== Arhgap17 – Rho GTPase-activating protein 17, Mus musculus (entries 1 to 160 of 320) ==

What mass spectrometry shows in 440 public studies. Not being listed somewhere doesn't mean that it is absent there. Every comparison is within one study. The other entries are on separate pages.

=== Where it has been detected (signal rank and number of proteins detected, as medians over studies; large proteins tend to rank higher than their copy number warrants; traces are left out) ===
- blood myeloid cells — no. 340 of 6000 (1 study)
- bone marrow inflammatory monocytes — no. 560 of 6700 (1 study)
- spleen B cells — no. 530 of 5900 (2 studies, 480 to 580)
- liver sinusoidal endothelial cells — no. 590 of 6500 (1 study)
- B cells — no. 580 of 6000 (3 studies, 490 to 590)
- AML cells — no. 610 of 5600 (1 study)
- activated B cells — no. 730 of 7800 (2 studies, 450 to 1000)
- glomeruli — no. 890 of 9700 (1 study)
- bone marrow monocytes — no. 580 of 4100 (1 study)
- bone marrow pro/pre-B cells — no. 690 of 4200 (1 study)
- intestinal crypts — no. 680 of 4100 (1 study)
- kidney glomerulus — no. 1100 of 8800 (1 study)
- marginal zone B cells — no. 800 of 4900 (1 study)
- splenic marginal zone B cells — no. 800 of 4900 (1 study)
- mast cells — no. 970 of 6600 (1 study)
- dendritic cells — no. 300 of 560 (1 study)
- bone marrow-derived macrophages — no. 850 of 4300 (12 studies, middle half 710 to 1000)
- Hoxb8-derived macrophages — no. 960 of 5100 (2 studies, 870 to 1000)
- macrophages — no. 1000 of 5500 (2 studies, 880 to 1200)
- lineage-negative bone marrow cells — no. 880 of 4000 (1 study)
- splenic red pulp macrophages — no. 1100 of 6400 (1 study)
- liver endothelial cells — no. 960 of 4100 (1 study)
- preosteoclasts — no. 1100 of 5600 (1 study)
- spinal cord macrophages — no. 1400 of 8400 (1 study)
- blood progenitor cells — no. 1400 of 8300 (1 study)
- BMA3.1A7 cells — no. 1100 of 5500 (1 study)
- cerebral microvessels — no. 730 of 2300 (1 study)
- peritoneal exudate cells — no. 1100 of 4700 (1 study)
- cultured microglia — no. 1300 of 7000 (1 study)
- spleen — no. 1300 of 6300 (12 studies, middle half 1100 to 1600)
- J774A.1 cells — no. 1300 of 5900 (1 study)
- microglia — no. 1300 of 6000 (9 studies, middle half 1000 to 1600)
- colon epithelial cells — no. 1500 of 6800 (3 studies, 1300 to 2000)
- spermatocytes — no. 1500 of 7000 (1 study)
- pre-B cells — no. 1000 of 3000 (2 studies, 710 to 1300)
- femur — no. 1500 of 6200 (1 study)
- RAW264.7 cells — no. 1400 of 5300 (3 studies, 790 to 1500)
- natural killer cells — no. 1300 of 4600 (1 study)
- glomerular endothelial cells — no. 1200 of 4000 (1 study)
- glomerulus — no. 1400 of 5100 (4 studies, 1000 to 1900)
- podocytes — no. 1400 of 5500 (2 studies, 1100 to 1800)
- intestine — no. 1700 of 7600 (3 studies, 1200 to 2000)
- pelvis — no. 1600 of 6100 (1 study)
- RAW264.7 cells (Mus musculus with Streptococcus suis) — no. 1100 of 2800 (1 study)
- small cell lung cancer cells — no. 1500 of 5700 (1 study)
- ML-1 cells — no. 1700 of 7000 (1 study)
- activated CD4+ T cells — no. 1400 of 4600 (2 studies, 1200 to 1600)
- forearm bone — no. 1600 of 6400 (1 study)
- blood plasma — no. 1000 of 2400 (1 study)
- cardiac endothelial cells — no. 970 of 2100 (1 study)
- MutuDC cells — no. 1700 of 6400 (1 study)
- peritoneal macrophages — no. 1700 of 6800 (1 study)
- embryo head — no. 1800 of 7400 (1 study)
- forebrain — no. 1800 of 7600 (1 study)
- lung fibroblasts — no. 1800 of 7100 (1 study)
- gonadal white adipocytes — no. 1900 of 7600 (1 study)
- calvaria — no. 1400 of 4600 (1 study)
- synovial fluid — no. 950 of 2000 (1 study)
- bEnd.3 cells — no. 1600 of 5300 (2 studies, 1500 to 1600)
- peritoneal mast cells — no. 1500 of 4700 (1 study)
- lymph node T cells — no. 1900 of 7000 (1 study)
- IMG microglial cells — no. 2000 of 7700 (2 studies, 2000 to 2100)
- bone marrow — no. 1800 of 6200 (3 studies, 1000 to 2600)
- diaphragm — no. 1800 of 6100 (1 study)
- immortalized bone marrow-derived macrophages — no. 1600 of 4400 (5 studies, 970 to 1900)
- bone marrow-derived macrophages (Mus musculus with Mycobacterium avium) — no. 1100 of 2100 (1 study)
- skin fibroblasts — no. 1800 of 5400 (1 study)
- Ba/F3 cells — no. 1800 of 5300 (2 studies, 1500 to 2000)
- naive CD4+ T cells — no. 1600 of 4200 (2 studies, 1400 to 1700)
- pericytes — no. 1700 of 5000 (1 study)
- primary myoblasts — no. 1900 of 6000 (1 study)
- bone marrow-derived dendritic cells — no. 1300 of 2900 (2 studies, 1200 to 1500)
- pancreas — no. 2100 of 7000 (3 studies, 1800 to 2300)
- blood basophils — no. 1500 of 3700 (1 study)
- pluripotent stem cells — no. 2100 of 7000 (1 study)
- immortalized macrophages — no. 1500 of 3400 (2 studies, 1100 to 1900)
- dorsal root ganglion — no. 2300 of 7900 (3 studies, 1900 to 2900)
- sciatic nerve — no. 2100 of 6400 (5 studies, 1400 to 2400)
- muscle stem cells — no. 2000 of 5900 (2 studies, 1500 to 2400)
- T cells — no. 2100 of 6800 (2 studies, 1700 to 2500)
- hepatoma cells — no. 2400 of 8600 (1 study)
- C2C12 cells — no. 2000 of 6100 (2 studies, 2000 to 2100)
- E0771 cells — no. 2000 of 6000 (1 study)
- thymus — no. 2400 of 7900 (2 studies, 2100 to 2600)
- γδT17 cells — no. 2100 of 6100 (1 study)
- LLC cells — no. 2000 of 5500 (1 study)
- Hoxb8-derived neutrophils — no. 1700 of 3900 (1 study)
- lung neutrophils — no. 1700 of 4000 (2 studies, 1600 to 1900)
- liver-recruited macrophages — no. 1900 of 4600 (1 study)
- gonadal adipose tissue — no. 2200 of 6400 (1 study)
- CD8+ T cells — no. 2300 of 6700 (11 studies, middle half 2000 to 2700)
- late 2-cell embryo — no. 2000 of 5200 (2 studies, 1600 to 2400)
- mini-oocytes — no. 2100 of 6000 (1 study)
- reticulocytes — no. 1200 of 2000 (1 study)
- small intestine — no. 2200 of 6000 (2 studies, 2100 to 2200)
- colon — no. 2200 of 6100 (6 studies, 1800 to 3200)
- B16-F10 cells — no. 2400 of 7400 (1 study)
- brain endothelial cells — no. 1900 of 4300 (5 studies, 1200 to 2800)
- dorsal root ganglion macrophages — no. 1200 of 1900 (1 study)
- retinal progenitor cells — no. 2000 of 4700 (1 study)
- subcutaneous white adipose tissue — no. 2200 of 6100 (3 studies, 2000 to 2400)
- visceral adipose tissue — no. 2300 of 6300 (2 studies, 1900 to 2700)
- tenocytes — no. 2300 of 6200 (1 study)
- lung — no. 2200 of 5700 (18 studies, middle half 1800 to 2400)
- NIH-3T3 cells — no. 2200 of 5700 (5 studies, 1500 to 2700)
- MII oocytes — no. 2100 of 5200 (2 studies, 1800 to 2400)
- pancreatic cancer cells — no. 2400 of 7100 (1 study)
- Hoxb8 progenitor cells — no. 2000 of 4800 (1 study)
- blastocyst — no. 1900 of 4400 (3 studies, 1700 to 2600)
- cecal submucosal edema — no. 1300 of 2100 (1 study)
- cortical astrocytes — no. 2400 of 6500 (1 study)
- late 1-cell embryo — no. 2100 of 5200 (2 studies, 1800 to 2400)
- hematopoietic progenitor cells — no. 2400 of 6600 (1 study)
- ileum — no. 2300 of 6100 (1 study)
- subcutaneous adipose tissue — no. 2300 of 6200 (2 studies, 1900 to 2800)
- aorta — no. 2000 of 4600 (2 studies, 1600 to 2500)
- mesangial cells — no. 1800 of 3500 (1 study)
- paw skin — no. 2500 of 6900 (2 studies, 2500 to 2600)
- full-grown oocytes — no. 1900 of 3800 (2 studies, 1800 to 2000)
- skin — no. 2200 of 5500 (2 studies, 1700 to 2800)
- oocytes — no. 1800 of 3700 (3 studies, 1100 to 3000)
- adipose tissue — no. 2500 of 6500 (1 study)
- embryonic fibroblasts — no. 2400 of 5900 (22 studies, middle half 2200 to 3200)
- MH22a cells — no. 2400 of 6300 (1 study)
- alveolar type 2 cells — no. 1900 of 3700 (1 study)
- large intestine — no. 2600 of 7300 (1 study)
- CD4+ T cells — no. 2600 of 7100 (7 studies, 1400 to 4000)
- N9 microglia — no. 2500 of 6300 (1 study)
- spleen T cells — no. 1800 of 3300 (1 study)
- cecum — no. 2000 of 4200 (1 study)
- distal colon — no. 2400 of 6000 (1 study)
- Th2 cells — no. 2600 of 7200 (2 studies, 2100 to 3200)
- cancer-associated fibroblasts — no. 2300 of 5500 (1 study)
- stomach — no. 2700 of 7700 (3 studies, 1100 to 3200)
- thoracic aorta — no. 2800 of 7900 (1 study)
- embryo — no. 2300 of 5400 (2 studies, 1900 to 2800)
- bone marrow neutrophils — no. 2000 of 4000 (3 studies, 1800 to 2200)
- jejunum — no. 2400 of 5400 (3 studies, 2200 to 3500)
- posterior presomitic mesoderm — no. 2800 of 7400 (1 study)
- cortical GFP-negative cells — no. 2000 of 3900 (2 studies, 1700 to 2400)
- epididymal white adipose tissue — no. 2400 of 5500 (4 studies, 1500 to 2800)
- NCU10K cells — no. 1900 of 3600 (1 study)
- spermatogonia — no. 2500 of 5900 (2 studies, 2200 to 2800)
- BV-2 cells — no. 2600 of 6200 (3 studies, 1800 to 2600)
- head — no. 2500 of 5800 (1 study)
- colon (Mus musculus with Citrobacter rodentium) — no. 2300 of 4700 (1 study)
- brown adipose tissue — no. 2400 of 5300 (6 studies, 1600 to 3200)
- ovary — no. 2700 of 6900 (2 studies, 2500 to 3000)
- iKras PDAC cells — no. 2400 of 5100 (1 study)
- muscle — no. 2000 of 3500 (2 studies, 1600 to 2300)
- somites — no. 2900 of 7500 (1 study)
- anterior presomitic mesoderm — no. 2900 of 7500 (1 study)
- MIN6 cells — no. 3100 of 8300 (1 study)
- cytotoxic T cells — no. 2700 of 6600 (5 studies, 2300 to 3000)
- kidney tubules — no. 2600 of 6100 (2 studies, 2600 to 2700)
- testis — no. 2800 of 6600 (6 studies, 2300 to 3600)
- induced regulatory T cells — no. 2100 of 3800 (1 study)
- cortex — no. 2800 of 6700 (1 study)
- pancreatic islets — no. 2900 of 7200 (4 studies, 2300 to 3400)
- leukemia stem cells — no. 2700 of 6100 (2 studies, 1200 to 4200)